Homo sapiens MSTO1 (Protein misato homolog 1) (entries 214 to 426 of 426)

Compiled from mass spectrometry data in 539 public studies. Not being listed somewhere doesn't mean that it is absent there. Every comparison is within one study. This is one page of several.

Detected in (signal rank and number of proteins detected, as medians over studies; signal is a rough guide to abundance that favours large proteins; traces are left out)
left atrium — #3200 of 5300 (1 study)
SK-MEL-2 cells — #3600 of 6600 (1 study)
Huh7 cells (Homo sapiens with MERS coronavirus) — #3700 of 6900 (1 study)
MOLT-4 cells — #3300 of 5600 (2 studies, 3200 to 3400)
Ewing sarcoma xenograft tumors (Homo sapiens with Mus musculus) — #3300 of 5600 (1 study)
brain endothelial cells — #4100 of 8500 (1 study)
Flp-In 293 cells — #3900 of 7700 (1 study)
MelJuSo cells — #3600 of 6700 (1 study)
HCT116 cells — #3600 of 6700 (16 studies, middle half 3200 to 3900)
EOL-1 cells — #3400 of 5900 (1 study)
HEK293A cells — #2900 of 4400 (1 study)
organotypic epidermis — #3600 of 6700 (1 study)
BT-20 cells — #4000 of 8100 (1 study)
neural progenitor cells — #3900 of 7500 (2 studies, 3600 to 4200)
GAMG cells — #3800 of 7400 (1 study)
SET-2 cells — #3400 of 5900 (1 study)
urothelial cells — #3900 of 7500 (1 study)
monocyte-derived macrophages — #3600 of 6300 (2 studies, 3000 to 4100)
MDA-MB-468 cells — #3700 of 6700 (3 studies, 1700 to 4100)
K029A cells — #3700 of 6600 (1 study)
differentiated neural progenitor cells — #3500 of 5900 (1 study)
LNCaP cells — #3600 of 6400 (4 studies, 2600 to 3900)
LPS141 cells — #3700 of 6600 (1 study)
blood outgrowth endothelial cells — #4100 of 8300 (1 study)
EGI-1 cells — #3400 of 5800 (1 study)
kidney tubular epithelial cells — #4400 of 9200 (1 study)
MEG-01 cells — #3900 of 7400 (1 study)
K562 cells — #3800 of 7000 (14 studies, middle half 3500 to 4100)
urothelial cells (Homo sapiens with BK polyomavirus) — #3900 of 7500 (1 study)
Ishikawa cells — #3800 of 6800 (1 study)
Huh7 xenograft tumor (Homo sapiens with Mus musculus) — #3000 of 4400 (1 study)
MCF-7 cells — #3800 of 7000 (12 studies, middle half 3000 to 4300)
cancer-associated fibroblasts — #3700 of 6700 (2 studies, 3200 to 4200)
H1299 cells — #4000 of 7500 (2 studies, 3600 to 4400)
OECM-1 cells — #3700 of 6700 (1 study)
BE(2)-C cells — #4000 of 7400 (1 study)
liver sinusoidal endothelial cells — #3800 of 6800 (1 study)
induced neurons — #4300 of 8700 (2 studies, 3400 to 5100)
LS1034 cells — #4100 of 7900 (1 study)
pericytes — #3700 of 6500 (1 study)
TEX cells — #3800 of 6800 (1 study)
HT-1080 cells — #4200 of 8200 (3 studies, 3300 to 5100)
iPSC-derived neurons — #4100 of 8100 (3 studies, 2300 to 4900)
HLE-B3 cells — #3100 of 4600 (1 study)
induced pluripotent stem cells — #4100 of 7800 (9 studies, middle half 3400 to 4300)
VL-17A cells — #3600 of 6100 (1 study)
cardiac endothelial cells — #4300 of 8400 (1 study)
SW620 cells — #4000 of 7200 (2 studies, 3400 to 4500)
renal proximal tubular epithelial cells (Homo sapiens with BK polyomavirus) — #4100 of 7500 (1 study)
HepG2 cells — #4300 of 8200 (9 studies, middle half 3800 to 4900)
H460 cells — #3800 of 6500 (1 study)
NCI-H1568 cells — #4000 of 7200 (1 study)
pericytes (Homo sapiens with Human immunodeficiency virus 1 with Severe acute respiratory syndrome coronavirus 2) — #3800 of 6500 (1 study)
OCI-Ly1 cells — #4200 of 7900 (1 study)
pericytes (Homo sapiens with Severe acute respiratory syndrome coronavirus 2) — #3800 of 6500 (1 study)
NCI-H292 cells — #3600 of 6000 (1 study)
BT-474 cells — #3700 of 6100 (3 studies, 2400 to 4100)
RS4;11 cells — #3600 of 5800 (1 study)
renal proximal tubular epithelial cells — #4100 of 7500 (1 study)
JeKo-1 cells — #3500 of 5500 (1 study)
Burkitt lymphoma tumor — #3300 of 4900 (1 study)
N/TERT keratinocytes — #3300 of 4700 (1 study)
MRC-5 cells — #3700 of 5900 (1 study)
A549 cells (Homo sapiens with Influenza B virus) — #3500 of 5300 (1 study)
KM12C cells — #3900 of 6800 (1 study)
endothelial colony forming cells — #4400 of 8300 (1 study)
lung tumor — #3900 of 6600 (2 studies, 3500 to 4300)
EBC-1 cells — #4100 of 7100 (1 study)
telencephalic organoids — #3700 of 5900 (1 study)
KM12L4a cells — #3600 of 5600 (1 study)
liver endothelial cells — #4400 of 8400 (1 study)
testis — #3700 of 5700 (1 study)
HFFF2 cells — #4000 of 6700 (1 study)
low-grade serous ovarian carcinoma cell lines — #3600 of 5500 (1 study)
SK-N-BE(2) cells (Homo sapiens with Human alphaherpesvirus 3) — #3600 of 5600 (1 study)
HCT-15 cells — #3700 of 5900 (2 studies, 3600 to 3900)
iPSC-derived midbrain progenitor cells — #4000 of 6700 (1 study)
embryoid bodies — #4200 of 7200 (1 study)
HaCaT cells (Homo sapiens with Human alphaherpesvirus 1) — #3700 of 5800 (1 study)
iPSC-derived cardiac cells — #4100 of 6800 (1 study)
JHOC-5 cells — #4100 of 6900 (2 studies, 2900 to 5300)
Calu-3 cells (Homo sapiens with Severe acute respiratory syndrome coronavirus 2) — #4200 of 7400 (3 studies, 3200 to 4900)
right atrium — #3600 of 5300 (1 study)
TT cells — #4500 of 8100 (1 study)
RKO cells — #4200 of 7100 (4 studies, 3600 to 4600)
valve interstitial cells — #4400 of 7600 (1 study)
NB4 cells — #3900 of 6000 (1 study)
head and neck squamous cell carcinoma tumor — #4800 of 9200 (1 study)
retinal pigment epithelium — #4200 of 7100 (1 study)
synovial fibroblasts — #3900 of 6000 (1 study)
cerebral organoids — #4400 of 7700 (2 studies, 3500 to 5300)
U251 cells — #4100 of 6600 (2 studies, 3500 to 4700)
bone marrow mesenchymal stromal cells — #3900 of 5800 (1 study)
NCI-H1975 cells — #4500 of 7900 (1 study)
ME-1 cells — #3900 of 5800 (1 study)
T cells — #3700 of 5400 (1 study)
mammary xenograft tumor (Homo sapiens with Mus musculus) — #4600 of 8300 (1 study)
adrenal gland — #4100 of 6300 (1 study)
1BR3-hTERT cells — #4400 of 7400 (1 study)
Panc 10.05 cells — #3800 of 5500 (1 study)
skin organoid epidermis — #4300 of 7100 (1 study)
iPSC-derived myoblasts — #3900 of 5700 (1 study)
Caco-2 cells (Homo sapiens with Severe acute respiratory syndrome coronavirus 2) — #4100 of 6300 (2 studies, 3400 to 4800)
pancreatic islets — #4300 of 6900 (1 study)
HUVEC-CS cells — #4000 of 5900 (1 study)
SK-MEL-147 cells — #4700 of 8000 (1 study)
OVCAR-8 cells — #4200 of 6300 (2 studies, 4000 to 4400)
EA.hy926 cells — #4700 of 7900 (2 studies, 3200 to 6200)
RCC4 cells — #4200 of 6300 (1 study)
umbilical vein endothelial cells — #4100 of 5900 (3 studies, 3700 to 4100)
AC16 cells — #4300 of 6500 (2 studies, 4100 to 4400)
GSC456 glioblastoma stem cells — #4500 of 7000 (1 study)
Flp-In T-REx 293 cells — #4900 of 8300 (1 study)
iPSC-derived neural cells — #4900 of 8300 (1 study)
A431 cells — #4900 of 8000 (2 studies, 4600 to 5100)
placenta barrier model — #4600 of 7000 (1 study)
foreskin fibroblasts — #4700 of 7200 (1 study)
hESC-derived organoids — #4700 of 7200 (1 study)
Caco-2 cells — #4700 of 7400 (1 study)
SEM cells — #5000 of 8100 (1 study)
D283 Med cells — #5500 of 9600 (1 study)
colon organoids — #4900 of 7500 (1 study)
KM12SM cells — #4600 of 6700 (1 study)
NCI-H660 cells — #5700 of 9500 (1 study)
KYSE-270 cells — #5400 of 8300 (1 study)
HFFF-TERT fibroblasts (Homo sapiens with human cytomegalovirus) — #5100 of 7300 (1 study)
ARPE-19 cells — #5400 of 8300 (1 study)
prefrontal cortex — #5700 of 8500 (1 study)
iPSC-derived dopaminergic neurons — #5800 of 8800 (1 study)

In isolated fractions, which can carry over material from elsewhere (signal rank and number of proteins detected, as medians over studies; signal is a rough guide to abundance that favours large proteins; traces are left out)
fibroblasts, cytosol — #1800 of 6100 (1 study)
HEK293F cells, cytoplasm — #1700 of 5700 (1 study)

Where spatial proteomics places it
cytosol — U2OS cells, HEK293 cells, SGBS preadipocytes, THP-1 cells, iNeurons, iPSC-CMs, CFBE41o- cells, A549 cells

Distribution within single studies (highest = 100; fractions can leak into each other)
haematopoietic and lymphoid cancer cell lines 100, autonomic ganglia cancer cell lines 88, skin cancer cell lines 77, kidney cancer cell lines 76, down to biliary tract cancer cell lines 27
SK-BR-3 cells 100, HCC1954 cells 71, HCC1187 cells 64, BT-549 cells 56, down to HCC1937 cells 50
T47D cells 100, BT-20 cells 81, HCC1143 cells 78, MDA-MB-157 cells 77, down to SUM149PT cells 53
induced pluripotent stem cells 100, HT-29 cells 66, RKO cells 43
PLB-985 cells 100, SD-1 cells 95, SIG-M5 cells 84, PL-21 cells 77, down to NB4 cells 22
A375 cells 100, G-361 cells 96, SK-MEL-3 cells 70, SH-4 cells 64, down to SK-MEL-1 cells 34
PLC/PRF/5 cells 100, HuH-1 cells 68, HLF cells 64, HLE cells 64, down to SNU-182 cells 12
BLM cells 100, NCI-H1975 cells 70, NCI-H2030 cells 64, Jurkat cells 64, down to MCF7 cells 23
PANC-1 cells 100, MIA PaCa-2 cells 85, AsPC-1 cells 79, SW1990 cells 73, down to HPAC cells 32
PLC/PRF/5 cells 100, HuH-1 cells 68, HLE cells 64, HLF cells 64, down to SNU-182 cells 12
SH-SY5Y cells 100, NBL-S cells 30
fractions of neural stem cells: cytosol 100, whole 80, nucleus 23
K562 cells 100, MOLM-16 cells 61, NOMO-1 cells 45
fractions of HEK293T cells: whole 100, microsomes 54, SEC61b-positive ER membrane vesicles 40
fractions of MDA-MB-231 cells: small extracellular vesicles 100, blebbisomes 52, motile vesicles 50, large extracellular vesicles 26

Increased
primary B cells isolated from human peripheral blood and cultured; EBV infection (2 days) vs uninfected: 2.9x (n=3)
primary B cells isolated from human peripheral blood and cultured; EBV infection (4 days) vs uninfected: 4.2x (n=3)
primary B cells isolated from human peripheral blood and cultured; EBV infection (7 days) vs uninfected: 3.4x (n=3)
primary B cells isolated from human peripheral blood and cultured; EBV infection (14 days) vs uninfected: 3.1x (n=3)
primary B cells isolated from human peripheral blood and cultured; EBV infection (28 days) vs uninfected: 3.9x (n=3)
surgically resected breast tissue from patients with triple-negative breast cancer; triple-negative breast tumor vs matched adjacent non-tumor tissue: 2.4x (n=9)
human Calu-3 cells; SARS-CoV-2 infection (24 h) vs mock: 1.5x (n=3)
human HEK293T cells; MG132 vs DMSO in cysteine-free medium: quantified only in MG132 cys-free (n=4)
human induced pluripotent stem cells 201B7 vs human dermal fibroblasts HDF1388 in culture; iPSC 201B7 vs parental dermal fibroblasts: 1.6x (n=3)
liver tissue from patients with hepatocellular carcinoma; hepatocellular carcinoma tumor vs adjacent non-tumor tissue: 3.7x (n=124)
formalin-fixed paraffin-embedded liver tissue from patients with hepatocellular carcinoma; lymphocyte-rich hepatocellular carcinoma vs adjacent normal tissue: 1.7x (n=13)
lung tissue of non-small cell lung cancer patients; lung tumor vs normal tumor-adjacent tissue: 1.8x (n=25)
primary human myotubes differentiated in culture from skeletal muscle myoblasts in serum-free medium; IGF1 supplementation vs none, day 3 of differentiation: 2.4x (n=4)
primary human myotubes differentiated in culture from skeletal muscle myoblasts in serum-free medium; IGF1 supplementation vs none, day 5 of differentiation: 2.7x (n=4)
primary human myotubes differentiated in culture from skeletal muscle myoblasts in serum-free medium; IGF1 supplementation vs none, day 8 of differentiation: 3.1x (n=4)
human OMM2.5 uveal melanoma cells expressing Cas9 with a doxycycline-inducible CDS2 sgRNA; doxycycline-induced CDS2 knockout vs DMSO vehicle: 1.3x (n=3)
human pancreatic ductal adenocarcinoma cells; JWJ-01-306 (5 days) vs DMSO: 1.7x (n=3)
human pancreatic ductal adenocarcinoma cells; sotorasib plus JWJ-01-306 vs sotorasib alone (5 days): 1.6x (n=3)
human PC3 prostate cancer cells vs human RWPE-1 benign prostate epithelial cells; PC3 prostate cancer cells vs benign RWPE-1 cells, both in MEM: 2.5x (n=3)
human WERI-RB1 retinoblastoma cells; etoposide-resistant WERI-ETOR vs parental WERI-RB1: 1.5x (n=5)

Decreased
human A375 melanoma cells; gemcitabine (20 nM, 24 h) vs untreated: 1.5x (n=3)
human CRL-1620 brain cancer cells; Plasmax vs EMEM culture medium: quantified only in EMEM (n=3)
cultured human cells; covalent PIN1 inhibitor CL41 vs DMSO: 1.4x (n=2)
human HCC827 lung adenocarcinoma cells; gefitinib-resistant HCC827/GR vs parental HCC827: 2x (n=3)
human HCT116 cells; indisulam (24 h) vs DMSO: 1.8x (n=6)
human HEK293T cells; chronic heat stress 39 °C for 1 day vs 37 °C, wild type: 1.7x (n=3)
H9 human embryonic stem cells differentiating into induced neurons by NGN2 induction; day 12 vs day 0 of neuronal differentiation: 1.3x (n=2)
human induced pluripotent stem cells differentiated into keratinocytes in culture; day 17 of differentiation vs day 0: 1.5x (n=5)
human KOLF2.1J iPSCs differentiated into neurons in culture; day 28 of neuronal differentiation vs undifferentiated iPSCs: 7x (n=5)
human Ff-I01 iPSCs differentiated into hepatocyte-like cells in 2D culture; day 4 of differentiation vs day 0 iPSCs: 1.4x (n=2)
human Ff-I01 iPSCs differentiated into hepatocyte-like cells in 2D culture; day 7 of differentiation vs day 0 iPSCs: 2.2x (n=3)
human Ff-I01 iPSCs differentiated into hepatocyte-like cells in 2D culture; day 9 of differentiation vs day 0 iPSCs: 1.8x (n=3)
human Ff-I01 iPSCs differentiated into hepatocyte-like cells in 2D culture; day 11 of differentiation vs day 0 iPSCs: 1.6x (n=3)
human Ff-I01 iPSCs differentiated into hepatocyte-like cells in 2D culture; day 13 of differentiation vs day 0 iPSCs: 1.5x (n=3)
human K562 cells with SNORD127 gene inactivated; PMA vs untreated, in SNORD127-inactivated cells: 1.9x (n=3)
human MCF7 breast cancer cells; long-term estrogen-deprived (LTED) vs parental, both serum-starved and unstimulated: 2.1x (n=3)
human MCF7 breast cancer cells; tamoxifen-resistant (TAMR) vs parental, both serum-starved and unstimulated: 1.5x (n=3)
human MDA-MB-231 triple-negative breast cancer cells; radioresistant vs parental (radiosensitive): 1.9x (n=3)
human ReNcell neural stem cells differentiated into neurons; day 18 vs day 0 of neuronal induction, 3D culture: 1.3x (n=2)
human SH-SY5Y neuroblastoma cells; retinoic acid (7 days) vs vehicle: quantified only in vehicle 7 d (n=3)
PMA-differentiated human THP-1 macrophages vs human THP-1 cells; PMA-differentiated M0 macrophages vs undifferentiated THP-1 monocytes: 2.5x (n=3)

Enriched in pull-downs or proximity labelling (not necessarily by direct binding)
streptavidin pull-downs of biotinylated proteins from human cells with doxycycline-inducible TurboID fusions; RAF1 catalytic domain-TurboID vs GFP-TurboID, both in full medium: 2.9x (n=3)
streptavidin pull-downs of biotinylated proteins from human cells with doxycycline-inducible TurboID fusions; RAF1 catalytic domain-TurboID vs GFP-TurboID, both serum starved for 20 h: 2x (n=3)
APEX2 proximity-labelling streptavidin pull-downs from human HEK293 Flp-In T-REx cells; APEX2-ULK1 vs APEX2 alone, both with FIP200 siRNA: 2.4x (n=3)
GlcNAz click-chemistry pull-downs from human HEK293T cells; GlcNAz labeling vs no GlcNAz: 4.4x (n=3)
Strep affinity pull-downs from human HEK293T cells; TwinStrep-AMPK alpha1 pull-down vs vector control pull-down: 6.8x (n=3)
anti-HSP27 immunoprecipitations from human LNCaP prostate cancer cells; HSP27 immunoprecipitation vs beads-only control: 2x (n=3)
StrepTactin pull-downs from in vitro translation reactions in rabbit reticulocyte lysate; TwinStrep-CCT3 pull-down vs mock translation: quantified only in CCT3 bait (n=3)
StrepTactin pull-downs from in vitro translation reactions in rabbit reticulocyte lysate; TwinStrep-CCT3 vs 3xFLAG-CCT3, StrepTactin pull-downs: quantified only in CCT3 bait (n=3)

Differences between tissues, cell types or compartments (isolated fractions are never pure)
Homo sapiens CD4+ T cells; nucleus vs cytosol, resting cells: 2.8x lower (n=3)
Homo sapiens CD4+ T cells; membrane/organelle fraction vs cytosol, resting cells: 2.9x lower (n=3)
Homo sapiens HEK293F cells; nuclear fraction vs cytoplasmic fraction: 5.4x lower (n=4)
human HEK293T cells expressing cleavable epitope-tagged SEC61b; microsomes vs cell lysate: 1.9x lower (n=3)
Homo sapiens; HLE cells vs PH5CH hepatocytes: 3x higher (n=3)
Homo sapiens; HT-29 cells vs iPSCs: 1.5x lower (n=3)
Homo sapiens; KURAMOCHI vs NIHOVCAR3 cells: 1.7x higher (n=6)
Homo sapiens; KURAMOCHI vs CAOV3 cells: 2.4x higher (n=6)
extracellular vesicles from human MDA-MB-231 breast cancer cells; MoVes vs small EVs: 1.9x lower (n=3)
human neural stem cells; nucleus vs whole cell input: 3.1x lower (n=4)
human neural stem cells; nucleus vs cytosol: 4.2x lower (n=4)
Homo sapiens; RKO cells vs iPSCs: 2.3x lower (n=3)

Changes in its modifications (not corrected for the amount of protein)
S143 phosphorylation (Q9BUK6): human cardiac myocytes (HCM) in culture; 10% serum (10 min) vs untreated: 4.1x higher (n=4)
S143 phosphorylation (Q9BUK6): human DLD-1 cells; 10% serum (10 min) vs untreated: 1.6x higher (n=4)
S143 phosphorylation (Q9BUK6): human ML-1 cells; 10% serum (10 min) vs untreated: 1.6x higher (n=4)
S143 phosphorylation (Q9BUK6): human U251 glioblastoma cells; 10 µM ALGERNON (72 h) vs untreated: 1.9x higher (n=4)
S495 phosphorylation (Q9BUK6): human cardiac myocytes (HCM) in culture; 10% serum (10 min) vs untreated: 3x lower (n=4)